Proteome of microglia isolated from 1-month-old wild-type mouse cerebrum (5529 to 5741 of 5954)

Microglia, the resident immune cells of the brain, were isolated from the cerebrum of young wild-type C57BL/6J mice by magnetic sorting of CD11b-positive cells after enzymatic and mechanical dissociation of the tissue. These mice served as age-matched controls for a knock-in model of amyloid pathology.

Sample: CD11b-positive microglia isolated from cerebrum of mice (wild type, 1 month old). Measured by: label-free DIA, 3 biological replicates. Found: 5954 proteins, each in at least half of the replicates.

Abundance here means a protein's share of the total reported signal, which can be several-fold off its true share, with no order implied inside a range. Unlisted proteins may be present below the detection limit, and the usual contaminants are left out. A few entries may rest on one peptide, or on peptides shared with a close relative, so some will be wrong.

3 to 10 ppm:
gene,accession,description
Acyp2,P56375,Acylphosphatase-2
Agap3,Q8VHH5,"Arf-GAP with GTPase, ANK repeat and PH domain-containing protein 3"
Alox15,P39654,Polyunsaturated fatty acid lipoxygenase ALOX15
Aoc3,O70423,Amine oxidase [copper-containing] 3
Arxes1/Arxes2,C0HK79,Adipocyte-related X-chromosome expressed sequence 1
Bsn,O88737,Protein bassoon
Coq8b,Q566J8,"Atypical kinase COQ8B, mitochondrial"
Custos,Q3UY34,Protein CUSTOS
Cyp4f3,Q99N16,Cytochrome P450 4F3
Cyp51a1,Q8K0C4,Lanosterol 14-alpha demethylase
Ddx59,Q9DBN9,Probable ATP-dependent RNA helicase DDX59
Dgat1,Q9Z2A7,Diacylglycerol O-acyltransferase 1
Dnmt3a,O88508,DNA (cytosine-5)-methyltransferase 3A
Dpp10,Q6NXK7,Inactive dipeptidyl peptidase 10
Galnt16,Q9JJ61,Polypeptide N-acetylgalactosaminyltransferase 16
Gimap1,P70224,GTPase IMAP family member 1
H2bc14/H2bc9/H2bc18/…,P10854,Histone H2B type 1-M
Hbb-y,P02104,Hemoglobin subunit epsilon-Y2
Hltf,Q6PCN7,Helicase-like transcription factor
Ints4,Q8CIM8,Integrator complex subunit 4
Kiaa0513,Q8R0A7,Uncharacterized protein KIAA0513
Klhl36,Q8R124,Kelch-like protein 36
Krt8,P11679,"Keratin, type II cytoskeletal 8"
Ldlrap1,Q8C142,Low density lipoprotein receptor adapter protein 1
Lgi1,Q9JIA1,Leucine-rich glioma-inactivated protein 1
Magi1,Q6RHR9,"Membrane-associated guanylate kinase, WW and PDZ domain-containing protein 1"
Mfsd12,Q3U481,Major facilitator superfamily domain-containing protein 12
Micos10,Q7TNS2,MICOS complex subunit Mic10
Mrps16,Q9CPX7,Small ribosomal subunit protein bS16m
Ncan,P55066,Neurocan core protein
Nebl,Q9DC07,LIM zinc-binding domain-containing Nebulette
Nt5m,Q8VCE6,"5'(3')-deoxyribonucleotidase, mitochondrial"
Osbpl3,Q9DBS9,Oxysterol-binding protein-related protein 3
Pbxip1,Q3TVI8,Pre-B-cell leukemia transcription factor-interacting protein 1
Pde1b,Q01065,"Dual specificity calcium/calmodulin-dependent 3',5'-cyclic nucleotide phosphodiesterase 1B"
Pno1,Q9CPS7,RNA-binding protein PNO1
Pnpla6,Q3TRM4,Patatin-like phospholipase domain-containing protein 6
Prom1,O54990,Prominin-1
Qtrt2,B8ZXI1,Queuine tRNA-ribosyltransferase accessory subunit 2
R3hcc1,Q8BSI6,R3H and coiled-coil domain-containing protein 1
Rapgef4,Q9EQZ6,Rap guanine nucleotide exchange factor 4
Rft1,Q8C3B8,Man(5)GlcNAc(2)-PP-dolichol translocation protein RFT1
Sec14l1,A8Y5H7,SEC14-like protein 1
Senp3,Q9EP97,Sentrin-specific protease 3
Shank1,D3YZU1,SH3 and multiple ankyrin repeat domains protein 1
Slc14a1,Q8VHL0,Urea transporter 1
Slc30a3,P97441,Probable proton-coupled zinc antiporter SLC30A3
Slc35a1,Q61420,CMP-sialic acid transporter
Slc38a1,Q8K2P7,Sodium-coupled neutral amino acid symporter 1
Smg6,P61406,Telomerase-binding protein EST1A
Tbc1d8,Q9Z1A9,TBC1 domain family member 8
Tmem163,Q8C996,Transmembrane protein 163
Tmem41b,Q8K1A5,Transmembrane protein 41B
Tnrc6b,Q8BKI2,Trinucleotide repeat-containing gene 6B protein
Ugdh,O70475,UDP-glucose 6-dehydrogenase
Xpo6,Q924Z6,Exportin-6
Xrcc1,Q60596,DNA repair protein XRCC1
Zfhx3,Q61329,Zinc finger homeobox protein 3

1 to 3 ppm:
gene name,accession,protein
Aar2,Q9D2V5,Protein AAR2 homolog
Abcb10,Q9JI39,"ATP-binding cassette sub-family B member 10, mitochondrial"
Adam22,Q9R1V6,Disintegrin and metalloproteinase domain-containing protein 22
Akap7,O55074,A-kinase anchor protein 7 isoform alpha
Apc,Q61315,Adenomatous polyposis coli protein
Arvcf,P98203,Splicing regulator ARVCF
Ascc1,Q9D8Z1,Activating signal cointegrator 1 complex subunit 1
Atcay,Q8BHE3,Caytaxin
Aven,Q9D9K3,Cell death regulator Aven
Bcam,Q9R069,Basal cell adhesion molecule
Bola3,Q8CEI1,BolA-like protein 3
Bscl2,Q9Z2E9,Seipin
Cacna2d1,O08532,Voltage-dependent calcium channel subunit alpha-2/delta-1
Cadm2,Q8BLQ9,Cell adhesion molecule 2
Ccn3,Q64299,CCN family member 3
Cdc42bpa,Q3UU96,Serine/threonine-protein kinase MRCK alpha
Cdh13,Q9WTR5,Cadherin-13
Cenpv,Q9CXS4,Centromere protein V
Cers5,Q9D6K9,Ceramide synthase 5
Cers6,Q8C172,Ceramide synthase 6
Chchd1,Q9CQA6,Small ribosomal subunit protein mS37
Cisd3,B1AR13,"CDGSH iron-sulfur domain-containing protein 3, mitochondrial"
Cmtm5,Q9D6G9,CKLF-like MARVEL transmembrane domain-containing protein 5
Col4a1,P02463,Collagen alpha-1(IV) chain
Cox4i2,Q91W29,"Cytochrome c oxidase subunit 4 isoform 2, mitochondrial"
Csnk1g2,Q8BVP5,Casein kinase I isoform gamma-2
Cyp46a1,Q9WVK8,Cholesterol 24-hydroxylase
Dhps,Q3TXU5,Deoxyhypusine synthase
Dhx32,Q8BZS9,Putative pre-mRNA-splicing factor ATP-dependent RNA helicase DHX32
Dnajc21,E9Q8D0,DnaJ homolog subfamily C member 21
Entpd2,O55026,Ectonucleoside triphosphate diphosphohydrolase 2
Ep300,B2RWS6,Histone acetyltransferase p300
Exd2,Q8VEG4,Exonuclease 3'-5' domain-containing protein 2
Eya3,P97480,Protein phosphatase EYA3
Fam117b,Q3U3E2,Protein FAM117B
Fbf1,A2A870,Fas-binding factor 1
Filip1l,Q6P6L0,Filamin A-interacting protein 1-like
Fiz1,Q9WTJ4,Flt3-interacting zinc finger protein 1
Fyn,P39688,Tyrosine-protein kinase Fyn
Gng11,P61953,Guanine nucleotide-binding protein G(I)/G(S)/G(O) subunit gamma-11
Golga1,Q9CW79,Golgin subfamily A member 1
Gpcpd1,Q8C0L9,Glycerophosphocholine phosphodiesterase GPCPD1
H2-Ab1,P14483,"H-2 class II histocompatibility antigen, A beta chain"
Hacl1,Q9QXE0,2-hydroxyacyl-CoA lyase 1
Haghl,Q9DB32,Hydroxyacylglutathione hydrolase-like protein
Hat1,Q8BY71,Histone acetyltransferase type B catalytic subunit
Hdac5,Q9Z2V6,Histone deacetylase 5
Hdhd3,Q9CYW4,Haloacid dehalogenase-like hydrolase domain-containing protein 3
Hmg20a,Q9DC33,High mobility group protein 20A
Hmgn2,P09602,Non-histone chromosomal protein HMG-17
Htatip2,Q9Z2G9,Protein HTATIP2
Idua,P48441,Alpha-L-iduronidase
Ints8,Q80V86,Integrator complex subunit 8
Itga7,Q61738,Integrin alpha-7
Itgax,Q9QXH4,Integrin alpha-X
Itgb1bp1,O35671,Integrin beta-1-binding protein 1
Jam2,Q9JI59,Junctional adhesion molecule B
Jmjd7,P0C872,Bifunctional peptidase and (3S)-lysyl hydroxylase Jmjd7
Katnb1,Q8BG40,Katanin p80 WD40 repeat-containing subunit B1
Krt18,P05784,"Keratin, type I cytoskeletal 18"
Lifr,P42703,Leukemia inhibitory factor receptor
Lonp2,Q9DBN5,"Lon protease homolog 2, peroxisomal"
Lysmd1,Q9D0E3,LysM and putative peptidoglycan-binding domain-containing protein 1
Maf1,Q9D0U6,Repressor of RNA polymerase III transcription MAF1 homolog
Map3k2,Q61083,Mitogen-activated protein kinase kinase kinase 2
Mapkap1,Q8BKH7,Target of rapamycin complex 2 subunit MAPKAP1
Mars2,Q499X9,"Methionine--tRNA ligase, mitochondrial"
Mast1,Q9R1L5,Microtubule-associated serine/threonine-protein kinase 1
Med12,A2AGH6,Mediator of RNA polymerase II transcription subunit 12
Med15,Q924H2,Mediator of RNA polymerase II transcription subunit 15
Med29,Q9DB91,Mediator of RNA polymerase II transcription subunit 29
Med4,Q9CQA5,Mediator of RNA polymerase II transcription subunit 4
Micall1,Q8BGT6,MICAL-like protein 1
Micu3,Q9CTY5,"Calcium uptake protein 3, mitochondrial"
Mprip,P97434,Myosin phosphatase Rho-interacting protein
Mrps25,Q9D125,Small ribosomal subunit protein mS25
Mrs2,Q5NCE8,"Magnesium transporter MRS2 homolog, mitochondrial"
Mthfd2,P18155,"Bifunctional methylenetetrahydrofolate dehydrogenase/cyclohydrolase, mitochondrial"
Mtnd4l,P03903,NADH-ubiquinone oxidoreductase chain 4L
N4bp1,Q6A037,NEDD4-binding protein 1
Naa40,Q8VE10,N-alpha-acetyltransferase 40
Nat10,Q8K224,RNA cytidine acetyltransferase
Ncoa2,Q61026,Nuclear receptor coactivator 2
Nek3,Q9R0A5,Serine/threonine-protein kinase Nek3
Nfrkb,Q6PIJ4,Nuclear factor related to kappa-B-binding protein
Nhej1,Q3KNJ2,Non-homologous end-joining factor 1
Ntan1,Q64311,Protein N-terminal asparagine amidohydrolase
Nudt12,Q9DCN1,NAD-capped RNA hydrolase NUDT12
Ogfod1,Q3U0K8,Prolyl 3-hydroxylase OGFOD1
Ogg1,O08760,N-glycosylase/DNA lyase
P2rx1,P51576,P2X purinoceptor 1
Pakap,O54931,PALM2-AKAP2 fusion protein
Palld,Q9ET54,Palladin
Pde1a,Q61481,"Dual specificity calcium/calmodulin-dependent 3',5'-cyclic nucleotide phosphodiesterase 1A"
Peak1,Q69Z38,Inactive tyrosine-protein kinase PEAK1
Pex16,Q91XC9,Peroxisomal membrane protein PEX16
Pglyrp1,O88593,Peptidoglycan recognition protein 1
Phka1,P18826,"Phosphorylase b kinase regulatory subunit alpha, skeletal muscle isoform"
Plxdc1,Q91ZV7,Plexin domain-containing protein 1
Polr2m,Q6P6I6,DNA-directed RNA polymerase II subunit GRINL1A
Pou5f2,Q9DAC9,"POU domain, class 5, transcription factor 2"
Ppil2,Q9D787,RING-type E3 ubiquitin-protein ligase PPIL2
Ptbp2,Q91Z31,Polypyrimidine tract-binding protein 2
Rapgef5,Q8C0Q9,Rap guanine nucleotide exchange factor 5
Rbpms2/Rbpms,Q8VC52,RNA-binding protein with multiple splicing 2
Rchy1,Q9CR50,RING finger and CHY zinc finger domain-containing protein 1
Recql,Q9Z129,ATP-dependent DNA helicase Q1
Rfc1,P35601,Replication factor C subunit 1
Rif1,Q6PR54,Telomere-associated protein RIF1
Rnf11,Q9QYK7,RING finger protein 11
Rnf157/Mgrn1,Q3TEL6,E3 ubiquitin ligase Rnf157
Rrp1,P56183,Ribosomal RNA processing protein 1 homolog A
Rrp12,Q6P5B0,RRP12-like protein
Rspry1,Q8BVR6,RING finger and SPRY domain-containing protein 1
Rubcn,Q80U62,Run domain Beclin-1-interacting and cysteine-rich domain-containing protein
Scg5,P12961,Neuroendocrine protein 7B2
Sdhaf2,Q8C6I2,"Succinate dehydrogenase assembly factor 2, mitochondrial"
Setd2,E9Q5F9,Histone-lysine N-methyltransferase SETD2
Sh3bgrl2,Q8BG73,SH3 domain-binding glutamic acid-rich-like protein 2
Shkbp1,Q6P7W2,SH3KBP1-binding protein 1
Slc2a13,Q3UHK1,Proton myo-inositol cotransporter
Slc35b4,Q8CIA5,Nucleotide sugar transporter SLC35B4
Slc38a10,Q5I012,Solute carrier family 38 member 10
Slc6a7,Q6PGE7,Sodium-dependent proline transporter
Smarcal1,Q8BJL0,SWI/SNF-related matrix-associated actin-dependent regulator of chromatin subfamily A-like protein 1
Smg8,Q8VE18,Nonsense-mediated mRNA decay factor SMG8
Smim11,Q99J19,Small integral membrane protein 11
Srgap3,Q812A2,SLIT-ROBO Rho GTPase-activating protein 3
Srpk1,O70551,SRSF protein kinase 1
Ssbp2/Ssbp3,Q9CYZ8,Single-stranded DNA-binding protein 2
Syt3,O35681,Synaptotagmin-3
Syt7,Q9R0N7,Synaptotagmin-7
Tceal3,Q8R0A5,Transcription elongation factor A protein-like 3
Tec,P24604,Tyrosine-protein kinase Tec
Tgfbr2,Q62312,TGF-beta receptor type-2
Thumpd2,Q9CZB3,U6 snRNA (guanine-N(2))-methyltransferase THUMPD2
Tlk2,O55047,Serine/threonine-protein kinase tousled-like 2
Tmed3,Q78IS1,Transmembrane emp24 domain-containing protein 3
Tmem201,A2A8U2,Transmembrane protein 201
Tnfrsf21,Q9EPU5,Tumor necrosis factor receptor superfamily member 21
Tnip2,Q99JG7,TNFAIP3-interacting protein 2
Tsen34,Q8BMZ5,tRNA-splicing endonuclease subunit Sen34
Ttc7b,E9Q6P5,Tetratricopeptide repeat protein 7B
Tti1,Q91V83,TELO2-interacting protein 1 homolog
Tubgcp5,Q8BKN5,Gamma-tubulin complex component 5
Txndc15,Q6P6J9,Thioredoxin domain-containing protein 15
Ubxn2b,Q0KL01,UBX domain-containing protein 2B
Unc50,Q9CQ61,Protein unc-50 homolog
Utp14a,Q640M1,U3 small nucleolar RNA-associated protein 14 homolog A
Vhl,P40338,von Hippel-Lindau disease tumor suppressor
Wac,Q924H7,WW domain-containing adapter protein with coiled-coil
Yif1a,Q91XB7,Protein YIF1A
Zfyve27,Q3TXX3,Protrudin
Znf24,Q91VN1,Zinc finger protein 24
Znf652,Q5DU09,Zinc finger protein 652